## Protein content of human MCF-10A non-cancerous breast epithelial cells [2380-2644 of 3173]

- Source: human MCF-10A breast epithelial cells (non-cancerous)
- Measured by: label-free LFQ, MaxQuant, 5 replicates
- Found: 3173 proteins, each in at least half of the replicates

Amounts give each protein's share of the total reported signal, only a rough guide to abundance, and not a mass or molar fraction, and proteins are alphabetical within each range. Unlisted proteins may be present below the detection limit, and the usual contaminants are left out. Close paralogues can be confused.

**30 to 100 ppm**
gene,accession
A0A0A1HAV9,A0A0A1HAV9
AARS2,Q5JTZ9
ABCB7,O75027
ABCF2,Q9UG63
ABLIM1,O14639
ABLIM3,O94929
ACSF3,Q4G176
ADA,P00813
AIDA,Q96BJ3
ALAD,P13716
ALDH3A1,P30838
ALDH6A1,Q02252
ANAPC7,Q9UJX3
ANGPTL4,Q9BY76
ARFGAP1,Q8N6T3
ARHGAP5,Q13017
ARIH1,Q9Y4X5
ARL2,P36404
ARMC10,Q8N2F6
ATL1,Q8WXF7
ATP1B1,P05026
AUP1,Q9Y679
B7Z653,B7Z653
BABAM2,Q9NXR7
BAG6,P46379
BCAP29,Q9UHQ4
BCAR1,P56945
BDH2,Q9BUT1
BMS1,Q14692
BUD31,P41223
CASP8,Q14790
CD14,P08571
CDK5RAP3,Q96JB5
CERT1,Q9Y5P4
CFDP1,Q9UEE9
CGN,Q9P2M7
CHLSN,Q9BRJ6
CISD2,Q8N5K1
CLIC3,O95833
CNOT9,Q92600
COBLL1,Q53SF7
COMMD4,Q9H0A8
COPS7B,Q9H9Q2
CORO7-PAM16,A0A0A6YYL4
CRLF3,Q8IUI8
CSTF1,Q05048
CTNNBL1,Q8WYA6
CTSS,P25774
CUL2,Q13617
CUL4A,Q13619
CWC15,Q9P013
DBT,P11182
DDAH2,O95865
DDX47,Q9H0S4
DERA,Q9Y315
DHRS7B,Q6IAN0
DIAPH2,O60879
DNAJC2,Q99543
DNAJC9,Q8WXX5
DOCK6,Q96HP0
DRG2,P55039
EFNB1,P98172
EFR3A,Q14156
EGFR,P00533
EIF2B4,Q9UI10
EIPR1,Q53HC9
ELAC2,Q9BQ52
EPS15L1,Q9UBC2
ERGIC3,Q9Y282
EXOC1,Q9NV70
EXOC2,Q96KP1
EXOC7,Q9UPT5
EXOSC6,Q5RKV6
FAF1,Q9UNN5
FAM177A1,Q8N128
FAM98A,Q8NCA5
FKBP10,Q96AY3
FRYL,O94915
FTH1,P02794
GALK1,P51570
GALNT3,Q14435
GBP2,P32456
GGA1,Q9UJY5
GLRX5,Q86SX6
GNAQ,P50148
GOLGB1,Q14789
GPHN,Q9NQX3
GTF2F1,P35269
HBS1L,Q9Y450
HECTD1,Q9ULT8
HIP1R,O75146
HOMER3,Q9NSC5
HSPA13,P48723
HSPE1-MOB4,S4R3N1
HTRA1,Q92743
HYPK,Q9NX55
IBA57,Q5T440
IFIT5,Q13325
IK,Q13123
INTS3,Q68E01
IPO11,Q9UI26
IRF3,Q14653
KCMF1,Q9P0J7
KDM1A,O60341
KIF13B,Q9NQT8
KIFBP,Q96EK5
KPNA1,P52294
LAMB1,P07942
LCP1,P13796
LLGL1,Q15334
LPCAT2,Q7L5N7
LRRC40,Q9H9A6
LRRFIP2,Q9Y608
LSM8,O95777
LTN1,O94822
MAP1S,Q66K74
MAP2K3,P46734
MCM5,P33992
MIA2/CTAGE1,Q96PC5
MICALL1,Q8N3F8
MMAB,Q96EY8
MOV10,Q9HCE1
MRPL13,Q9BYD1
MRPL17,Q9NRX2
MRPL19,P49406
MRPL2,Q5T653
MRPL22,Q9NWU5
MRPL27,Q9P0M9
MRPL38,Q96DV4
MRPL44,Q9H9J2
MRPL47,Q9HD33
MRPL50,Q8N5N7
MSRA,Q9UJ68
MT-ND1,P03886
MTMR6,Q9Y217
MTOR,P42345
NADK2,Q4G0N4
NAV1,Q8NEY1
NDUFAF4,Q9P032
NECAP2,Q9NVZ3
NECTIN4,Q96NY8
NEK7,Q8TDX7
NEMF,O60524
NFU1,Q9UMS0
NIF3L1,Q9GZT8
NLN,Q9BYT8
NLRX1,Q86UT6
NUCB2,P80303
NUFIP2,Q7Z417
NUP107,P57740
NUP54,Q7Z3B4
NUP88,Q99567
NXN,Q6DKJ4
ODR4,Q5SWX8
OGA,O60502
OGFR,Q9NZT2
OPLAH,O14841
OSBPL3,Q9H4L5
OSBPL8,Q9BZF1
OXA1L,Q15070
OXSM,Q9NWU1
PANK4,Q9NVE7
PAWR,Q96IZ0
PDE12,Q6L8Q7
PDLIM7,Q9NR12
PELO,Q9BRX2
PEX14,O75381
PHF6,Q8IWS0
PIGK,Q92643
PLAUR,Q03405
PMVK,Q15126
PNPLA6,Q8IY17
POF1B,Q8WVV4
POFUT1,Q9H488
POLDIP3,Q9BY77
POLR2A,P24928
PPP1R2/PPP1R2B,P41236
PPP2R1B,P30154
PPP2R5E,Q16537
PPP3R1,P63098
PPP4C,P60510
PQBP1,O60828
PREB,Q9HCU5
PRKAG1,P54619
PROM2,Q8N271
PRPF3,O43395
PRPS2,P11908
PSMG1,O95456
PTDSS1,P48651
PTK2B,Q14289
PWP1,Q13610
PWP2,Q15269
PYCR1,P32322
QKI,Q96PU8
RABEP1,Q15276
RABL6,Q3YEC7
RANBP3,Q9H6Z4
RAPH1,Q70E73
RBM10,P98175
RBM15,Q96T37
RBM22,Q9NW64
RBM34,P42696
RIN1,Q13671
RMDN1,Q96DB5
ROCK2,O75116
RRAGC/RRAGD,Q9HB90
RRM1,P23921
RTCA,O00442
SAR1B,Q9Y6B6
SART1,O43290
SCAF4,O95104
SCPEP1,Q9HB40
SCYL1,Q96KG9
SEC24A,O95486
SEPHS1,P49903
SFRP1,Q8N474
SHMT1,P34896
SHTN1,A0MZ66
SIN3A,Q96ST3
SLC27A3,Q5K4L6
SLC9A1,P19634
SMARCA4,P51532
SOWAHC,Q53LP3
SPART,Q8N0X7
SPTBN2,O15020
SRGAP2/SRGAP2C/SRGAP2B,O75044
STEAP3,Q658P3
STK10,O94804
STX4,Q12846
SULT2B1,O00204
SUPT5H,O00267
TACC2,O95359
TAGLN,Q01995
TARS2,Q9BW92
TMED1,Q13445
TMEM126A,Q9H061
TMEM154/RASGRF1,Q6P9G4
TOMM34,Q15785
TOMM7,Q9P0U1
TPMT,P51580
TRADD,Q15628
TRIM47,Q96LD4
TRMT1L,Q7Z2T5
TTC27,Q6P3X3
TXLNA,P40222
UACA,Q9BZF9
UBE2L6,O14933
UNC93B1,Q9H1C4
USP39,Q53GS9
VAC14,Q08AM6
VPS11,Q9H270
VPS13C,Q709C8
VPS18,Q9P253
VPS35L,Q7Z3J2
VPS45,Q9NRW7
VPS51,Q9UID3
VSNL1,P62760
WASHC4,Q2M389
WDR36,Q8NI36
YLPM1,P49750
ZC3H11A,O75152
ZNF622,Q969S3
ZNF638,Q14966
ZNRD2,O60232
ZPR1,O75312